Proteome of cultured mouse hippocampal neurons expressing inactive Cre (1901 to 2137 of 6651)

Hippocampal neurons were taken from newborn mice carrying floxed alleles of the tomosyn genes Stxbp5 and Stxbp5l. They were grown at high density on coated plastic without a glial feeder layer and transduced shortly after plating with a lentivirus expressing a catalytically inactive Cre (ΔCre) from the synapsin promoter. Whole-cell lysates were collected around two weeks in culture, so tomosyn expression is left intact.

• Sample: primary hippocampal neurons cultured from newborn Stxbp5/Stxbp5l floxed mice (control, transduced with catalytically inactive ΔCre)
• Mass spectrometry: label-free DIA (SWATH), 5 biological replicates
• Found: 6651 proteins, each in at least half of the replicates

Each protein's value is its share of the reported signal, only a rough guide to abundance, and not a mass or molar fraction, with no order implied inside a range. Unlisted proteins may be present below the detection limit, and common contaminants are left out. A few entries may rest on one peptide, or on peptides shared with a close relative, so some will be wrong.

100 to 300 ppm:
Agap2 (Arf-GAP with GTPase, ANK repeat and PH domain-containing protein 2) [Q3UHD9]; Ankfy1 (Rabankyrin-5) [Q810B6]; Appl1 (DCC-interacting protein 13-alpha) [Q8K3H0]; Atxn2l (Ataxin-2-like protein) [Q7TQH0]; Bckdha (2-oxoisovalerate dehydrogenase subunit alpha, mitochondrial) [P50136]; Blvra (Biliverdin reductase A) [Q9CY64]; Cp (Ceruloplasmin) [Q61147]; Cplx1/Cplx2 (Complexin-1) [P63040]; Dnajb4 (DnaJ homolog subfamily B member 4) [Q9D832]; Fkbp10 (Peptidyl-prolyl cis-trans isomerase FKBP10) [Q61576]; Fmr1 (Fragile X messenger ribonucleoprotein 1) [P35922]; Galk1 (Galactokinase) [Q9R0N0]; Gde1 (Glycerophosphodiester phosphodiesterase 1) [Q9JL56]; Iqgap1 (Ras GTPase-activating-like protein IQGAP1) [Q9JKF1].
Kif3a (Kinesin-like protein KIF3A) [P28741]; Kifap3 (Kinesin-associated protein 3) [P70188]; Mff (Mitochondrial fission factor) [Q6PCP5]; Mrrf (Ribosome-recycling factor, mitochondrial) [Q9D6S7]; Nav1 (Neuron navigator 1) [Q8CH77]; Nck2 (Cytoplasmic protein NCK2) [O55033]; Nlgn4l/Nlgn2/Nlgn3 (Neuroligin 4-like) [B0F2B4]; Pdlim2 (PDZ and LIM domain protein 2) [Q8R1G6]; Pmm1 (Phosphomannomutase 1) [O35621]; Prkag2 (5'-AMP-activated protein kinase subunit gamma-2) [Q91WG5]; Pten (Phosphatidylinositol 3,4,5-trisphosphate 3-phosphatase and dual-specificity protein phosphatase PTEN) [O08586]; Rab11fip5 (Rab11 family-interacting protein 5) [Q8R361]; Rapgef2 (Rap guanine nucleotide exchange factor 2) [Q8CHG7]; Rer1 (Protein RER1) [Q9CQU3].
Rnpep (Aminopeptidase B) [Q8VCT3]; Rtn4rl2 (Reticulon-4 receptor-like 2) [Q7M6Z0]; Tcea1 (Transcription elongation factor A protein 1) [P10711]; Tnpo3 (Transportin-3) [Q6P2B1].

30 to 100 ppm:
Aarsd1 (Alanyl-tRNA editing protein Aarsd1) [Q3THG9]; Abhd14b (Putative protein-lysine deacylase ABHD14B) [Q8VCR7]; Acaca (Acetyl-CoA carboxylase 1) [Q5SWU9]; Acad8 (Isobutyryl-CoA dehydrogenase, mitochondrial) [Q9D7B6]; Acsl1 (Long-chain-fatty-acid--CoA ligase 1) [P41216]; Acyp1 (Acylphosphatase-1) [P56376]; Adam10 (Disintegrin and metalloproteinase domain-containing protein 10) [O35598]; Adam22 (Disintegrin and metalloproteinase domain-containing protein 22) [Q9R1V6]; Adhfe1 (Hydroxyacid-oxoacid transhydrogenase, mitochondrial) [Q8R0N6]; Afap1 (Actin filament-associated protein 1) [Q80YS6]; Agap3 (Arf-GAP with GTPase, ANK repeat and PH domain-containing protein 3) [Q8VHH5].
Akr1e2 (1,5-anhydro-D-fructose reductase) [Q9DCT1]; Alyref (THO complex subunit 4) [O08583]; Ampd2 (AMP deaminase 2) [Q9DBT5]; Ankmy2 (Ankyrin repeat and MYND domain-containing protein 2) [Q3TPE9]; Anxa11 (Annexin A11) [P97384]; Anxa4 (Annexin A4) [P97429]; Ap1s2 (AP-1 complex subunit sigma-2) [Q9DB50]; Ap4e1 (AP-4 complex subunit epsilon-1) [Q80V94]; Apba1 (Amyloid-beta A4 precursor protein-binding family A member 1) [B2RUJ5]; Apex1 (DNA repair nuclease/redox regulator APEX1) [P28352]; Appl2 (DCC-interacting protein 13-beta) [Q8K3G9].
Arhgap30/Arhgap33/Arhgap32 (Rho GTPase-activating protein 30) [Q640N3]; Arhgap35 (Rho GTPase-activating protein 35) [Q91YM2]; Arhgef2 (Rho guanine nucleotide exchange factor 2) [Q60875]; Arhgef6/Arhgef7 (Rho guanine nucleotide exchange factor 6) [Q8K4I3]; Atg3 (Ubiquitin-like-conjugating enzyme ATG3) [Q9CPX6]; Atg7 (Ubiquitin-like modifier-activating enzyme ATG7) [Q9D906]; Atp2b3 (Calcium-transporting ATPase) [Q0VF55]; Atp2b4 (Plasma membrane calcium-transporting ATPase 4) [Q6Q477]; Bzw2 (eIF5-mimic protein 1) [Q91VK1]; Capn5 (Calpain-5) [O08688]; Caskin1 (Caskin-1) [Q6P9K8].
Ccar1 (Cell division cycle and apoptosis regulator protein 1) [Q8CH18]; Celf6/Celf4 (CUGBP Elav-like family member 6) [Q7TN33]; Cenpv (Centromere protein V) [Q9CXS4]; Cfap20 (Cilia- and flagella-associated protein 20) [Q8BTU1]; Chmp2a (Charged multivesicular body protein 2a) [Q9DB34]; Cirbp (Cold-inducible RNA-binding protein) [P60824]; Clcn3/Clcn4/Clcn5 (H(+)/Cl(-) exchange transporter 3) [P51791]; Clcn4 (H(+)/Cl(-) exchange transporter 4) [Q61418]; Clcn6 (H(+)/Cl(-) exchange transporter 6) [O35454]; Clic4 (Chloride intracellular channel protein 4) [Q9QYB1]; Cltb (Clathrin light chain B) [Q6IRU5].
Cpne3/Cpne1 (Copine-3) [Q8BT60]; Cpq (Carboxypeptidase Q) [Q9WVJ3]; Crtac1 (Cartilage acidic protein 1) [Q8R555]; Csnk1d/Csnk1e (Casein kinase I isoform delta) [Q9DC28]; Cttnbp2 (Cortactin-binding protein 2) [B9EJA2]; Cul4b/Cul4a (Cullin-4B) [A2A432]; Cyb5r1 (NADH-cytochrome b5 reductase 1) [Q9DB73]; Dad1 (Dolichyl-diphosphooligosaccharide--protein glycosyltransferase subunit DAD1) [P61804]; Dbt (Lipoamide acyltransferase component of branched-chain alpha-keto acid dehydrogenase complex, mitochondrial) [P53395]; Dcaf7 (DDB1- and CUL4-associated factor 7) [P61963]; Derl1 (Derlin-1) [Q99J56].
Dguok (Deoxyguanosine kinase, mitochondrial) [Q9QX60]; Dip2c (DMAP-interaction domain-containing protein) [E9PWR4]; Dmxl2 (DmX-like protein 2) [Q8BPN8]; Dnaja3 (DnaJ homolog subfamily A member 3, mitochondrial) [Q99M87]; Drg1 (Developmentally-regulated GTP-binding protein 1) [P32233]; Dtx3 (Probable E3 ubiquitin-protein ligase DTX3) [Q80V91]; Eea1 (Early endosome antigen 1) [Q8BL66]; Eef1e1 (Eukaryotic translation elongation factor 1 epsilon-1) [Q9D1M4]; Eif2b5 (Translation initiation factor eIF2B subunit epsilon) [Q8CHW4]; Elavl4 (ELAV-like protein 4) [Q61701]; Emc3 (ER membrane protein complex subunit 3) [Q99KI3].
Eml1/Eml4/Eml6/… (Echinoderm microtubule-associated protein-like 1) [Q05BC3]; Epg5 (Ectopic P granules protein 5 homolog) [Q80TA9]; Epn2 (Epsin-2) [Q8CHU3]; Fam177a1 (Protein FAM177A1) [Q8BR63]; Fbxl16 (F-box/LRR-repeat protein 16) [A2RT62]; Fer1l4 (Fer-1-like protein 4) [A3KGK3]; Fmnl2/Fmnl3 (Formin-like protein 2) [A2APV2]; Folh1/Naalad2 (Glutamate carboxypeptidase 2) [O35409]; Gabrb3 (Gamma-aminobutyric acid receptor subunit beta-3) [P63080]; Galc (Galactocerebrosidase) [P54818]; Ggps1 (Geranylgeranyl pyrophosphate synthase) [Q9WTN0].
Gpsm1 (G-protein-signaling modulator 1) [Q6IR34]; Gspt2 (Eukaryotic peptide chain release factor GTP-binding subunit ERF3B) [Q149F3]; Gtf2i (General transcription factor II-I) [Q9ESZ8]; H1-0 (Histone H1.0) [P10922]; Hepacam (Hepatic and glial cell adhesion molecule) [Q640R3]; Hnrnph3 (Heterogeneous nuclear ribonucleoprotein H3) [D3Z3N4]; Hook3 (Protein Hook homolog 3) [Q8BUK6]; Hsdl1 (Inactive hydroxysteroid dehydrogenase-like protein 1) [Q8BTX9]; Htra1 (Serine protease HTRA1) [Q9R118]; Huwe1 (E3 ubiquitin-protein ligase HUWE1) [Q7TMY8]; Icam5 (Intercellular adhesion molecule 5) [Q60625].
Impact (Protein IMPACT) [O55091]; Kcna1/Kcna3/Kcna2 (Potassium voltage-gated channel subfamily A member 1) [P16388]; Kctd8/Kctd12 (BTB/POZ domain-containing protein KCTD8) [Q50H33]; Kif5a (Kinesin heavy chain isoform 5A) [P33175]; Lclat1 (Lysocardiolipin acyltransferase 1) [Q3UN02]; Lnpep (Leucyl-cystinyl aminopeptidase) [Q8C129]; Lnpk (Endoplasmic reticulum junction formation protein lunapark) [Q7TQ95]; Lpcat3 (Lysophospholipid acyltransferase 5) [Q91V01]; Lrpap1 (Alpha-2-macroglobulin receptor-associated protein) [P55302]; Lrrc40 (Leucine-rich repeat-containing protein 40) [Q9CRC8]; Magoh/Magohb (Protein mago nashi homolog) [P61327].
Map2k2 (Dual specificity mitogen-activated protein kinase kinase 2) [Q63932]; Mblac2 (Acyl-coenzyme A thioesterase MBLAC2) [Q8BL86]; Mccc1 (Methylcrotonoyl-CoA carboxylase subunit alpha, mitochondrial) [Q99MR8]; MGI:2444899 (Uncharacterized protein KIAA0930 homolog) [Q3UE31]; Mpc1 (Mitochondrial pyruvate carrier 1) [P63030]; Mrpl21 (Large ribosomal subunit protein bL21m) [Q9D1N9]; Mrpl38 (Large ribosomal subunit protein mL38) [Q8K2M0]; Mtarc2 (Mitochondrial amidoxime reducing component 2) [Q922Q1]; Mtmr2 (Phosphatidylinositol-3,5-bisphosphate 3-phosphatase MTMR2) [Q9Z2D1]; Mtmr9 (Myotubularin-related protein 9) [Q9Z2D0]; Mtx1 (Metaxin-1) [P47802].
Mtx2 (Metaxin-2) [O88441]; Naa15 (N-alpha-acetyltransferase 15, NatA auxiliary subunit) [Q80UM3]; Nampt (Nicotinamide phosphoribosyltransferase) [Q99KQ4]; Ndufa11 (NADH dehydrogenase [ubiquinone] 1 alpha subcomplex subunit 11) [Q9D8B4]; Ndufb6 (NADH dehydrogenase [ubiquinone] 1 beta subcomplex subunit 6) [Q3UIU2]; Ndufb9 (NADH dehydrogenase [ubiquinone] 1 beta subcomplex subunit 9) [Q9CQJ8]; Nedd4l (E3 ubiquitin-protein ligase NEDD4-like) [Q8CFI0]; Nid1 (Nidogen-1) [P10493]; Nif3l1 (NIF3-like protein 1) [Q9EQ80]; Nit2 (Omega-amidase NIT2) [Q9JHW2]; Nop58 (Nucleolar protein 58) [Q6DFW4].
Nploc4 (Nuclear protein localization protein 4 homolog) [P60670]; Nrbp2 (Nuclear receptor-binding protein 2) [Q91V36]; Nt5c2 (Cytosolic purine 5'-nucleotidase) [Q3V1L4]; Nudt5 (ADP-sugar pyrophosphatase) [Q9JKX6]; Numb (Protein numb homolog) [Q9QZS3]; Nup93 (Nuclear pore complex protein Nup93) [Q8BJ71]; Ogfr (Opioid growth factor receptor) [Q99PG2]; Oplah (5-oxoprolinase) [Q8K010]; Oxsr1 (Serine/threonine-protein kinase OSR1) [Q6P9R2]; Pacs2/Pacs1 (Phosphofurin acidic cluster sorting protein 2) [Q3V3Q7]; Papss1 (Bifunctional 3'-phosphoadenosine 5'-phosphosulfate synthase 1) [Q60967].
Pdp1 ([Pyruvate dehydrogenase [acetyl-transferring]]-phosphatase 1, mitochondrial) [Q3UV70]; Pex5 (Peroxisomal targeting signal 1 receptor) [O09012]; Pfdn2 (Prefoldin subunit 2) [O70591]; Pgm3 (Phosphoacetylglucosamine mutase) [Q9CYR6]; Phactr3 (Phosphatase and actin regulator 3) [Q8BYK5]; Phldb1 (Pleckstrin homology-like domain family B member 1) [Q6PDH0]; Pi4ka (Phosphatidylinositol 4-kinase alpha) [E9Q3L2]; Pip4k2c (Phosphatidylinositol 5-phosphate 4-kinase type-2 gamma) [Q91XU3]; Poglut1 (Protein O-glucosyltransferase 1) [Q8BYB9]; Ppm1b/Ppm1a (Protein phosphatase 1B) [P36993]; Ppm1e (Protein phosphatase 1E) [Q80TL0].
Ppm1g (Protein phosphatase 1G) [Q61074]; Ppm1h (Protein phosphatase 1H) [Q3UYC0]; Ppp2r5a (Serine/threonine-protein phosphatase 2A 56 kDa regulatory subunit alpha isoform) [Q6PD03]; Prkaa1 (5'-AMP-activated protein kinase catalytic subunit alpha-1) [Q5EG47]; Prkag1/Prkag2 (5'-AMP-activated protein kinase subunit gamma-1) [O54950]; Prpf8 (Pre-mRNA-processing-splicing factor 8) [Q99PV0]; Prxl2b (Prostamide/prostaglandin F synthase) [Q9DB60]; Ptk2 (Focal adhesion kinase 1) [P34152]; Ptk2b (Protein-tyrosine kinase 2-beta) [Q9QVP9]; Ptpn9 (Tyrosine-protein phosphatase non-receptor type 9) [O35239]; Ptprz1 (Receptor-type tyrosine-protein phosphatase zeta) [B9EKR1].
Rab21 (Ras-related protein Rab-21) [P35282]; Rab39b (Ras-related protein Rab-39B) [Q8BHC1]; Rbbp9 (Serine hydrolase RBBP9) [O88851]; Rbm25 (RNA-binding protein 25) [B2RY56]; Rfc2 (Replication factor C subunit 2) [Q9WUK4]; Rims1 (Regulating synaptic membrane exocytosis protein 1) [Q99NE5]; RO60 (RNA-binding protein Ro60) [O08848]; Rock2 (Rho-associated protein kinase 2) [P70336]; Rplp1 (Large ribosomal subunit protein P1) [P47955]; RTRAF (RNA transcription, translation and transport factor protein) [Q9CQE8]; Sec62 (Translocation protein SEC62) [Q8BU14].
Sestd1 (SEC14 domain and spectrin repeat-containing protein 1) [Q80UK0]; Sf3a1 (Splicing factor 3A subunit 1) [Q8K4Z5]; Sf3a3 (Splicing factor 3A subunit 3) [Q9D554]; Shank2 (SH3 and multiple ankyrin repeat domains protein 2) [Q80Z38]; Slc44a2 (Choline transporter-like protein 2) [Q8BY89]; Snf8 (Vacuolar-sorting protein SNF8) [Q9CZ28]; Snta1 (Alpha-1-syntrophin) [Q61234]; Srprb (Signal recognition particle receptor subunit beta) [P47758]; Srsf6 (Serine/arginine-rich splicing factor 6) [Q3TWW8]; Stmn3 (Stathmin-3) [O70166]; Stom (Stomatin) [P54116].
Strn3 (Striatin-3) [Q9ERG2]; Sts (Steryl-sulfatase) [P50427]; Stt3b (Dolichyl-diphosphooligosaccharide--protein glycosyltransferase subunit STT3B) [Q3TDQ1]; Stx17 (Syntaxin-17) [Q9D0I4]; Stxbp5l/Stxbp5 (Syntaxin-binding protein 5-like) [Q5DQR4]; Taok1 (Serine/threonine-protein kinase TAO1) [Q5F2E8]; Timm44 (Mitochondrial import inner membrane translocase subunit TIM44) [O35857]; Tkfc (Triokinase/FMN cyclase) [Q8VC30]; Tmed4 (Transmembrane emp24 domain-containing protein 4) [Q8R1V4]; Tmem178b (Transmembrane protein 178B) [A0A5F8MQ13]; Tmem63b (Mechanosensitive cation channel TMEM63B) [Q3TWI9].
Tnpo2 (Transportin-2) [Q99LG2]; Tnr (Tenascin-R) [Q8BYI9]; Tomm34 (Mitochondrial import receptor subunit TOM34) [Q9CYG7]; Trappc1 (Trafficking protein particle complex subunit 1) [Q5NCF2]; Trim67 (Tripartite motif-containing protein 67) [Q505D9]; Trnt1 (CCA tRNA nucleotidyltransferase 1, mitochondrial) [Q8K1J6]; Tsnax (Translin-associated protein X) [Q9QZE7]; Tusc3 (Dolichyl-diphosphooligosaccharide--protein glycosyltransferase subunit TUSC3) [Q8BTV1]; Usp4 (Ubiquitin carboxyl-terminal hydrolase 4) [P35123]; Vps11 (Vacuolar protein sorting-associated protein 11 homolog) [Q91W86]; Vps33a (Vacuolar protein sorting-associated protein 33A) [Q9D2N9].
Vps45 (Vacuolar protein sorting-associated protein 45) [P97390]; Vps52 (Vacuolar protein sorting-associated protein 52 homolog) [Q8C754]; Wasl (Actin nucleation-promoting factor WASL) [Q91YD9]; Wipi2 (WD repeat domain phosphoinositide-interacting protein 2) [Q80W47]; Wnk1 (Serine/threonine-protein kinase WNK1) [P83741]; Xpo7 (Exportin-7) [Q9EPK7]; Ythdf1/Ythdf3/Ythdf2 (YTH domain-containing family protein 1) [P59326].